## dbp5, ATP-dependent RNA helicase dbp5 in Schizosaccharomyces pombe

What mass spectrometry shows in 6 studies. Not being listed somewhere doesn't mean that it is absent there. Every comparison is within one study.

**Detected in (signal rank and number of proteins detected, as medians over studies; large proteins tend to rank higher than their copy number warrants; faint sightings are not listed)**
- cultured cells	rank 440 of 1800 (4 studies, 350 to 700)

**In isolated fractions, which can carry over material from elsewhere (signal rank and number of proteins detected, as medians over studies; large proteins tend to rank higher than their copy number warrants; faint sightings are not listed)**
- cultured cells, culture medium	rank 190 of 2800 (1 study)

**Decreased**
- Schizosaccharomyces pombe whole-cell lysates | phosphate-free medium for 12 h vs before starvation | 1.3x
- Schizosaccharomyces pombe whole-cell lysates | phosphate-free medium for 24 h vs before starvation | 1.6x